# Felis catus API5 (Apoptosis inhibitor 5) [A0ABI7ZNT8]

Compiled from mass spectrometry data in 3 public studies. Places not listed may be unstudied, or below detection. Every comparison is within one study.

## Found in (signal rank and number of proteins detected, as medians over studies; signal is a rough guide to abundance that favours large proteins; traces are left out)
* renal cortex; no. 740 of 2600 (1 study)
* renal medulla; no. 820 of 2400 (1 study)
* blood serum; no. 900 of 1600 (1 study)
* oocytes; no. 2200 of 3200 (1 study)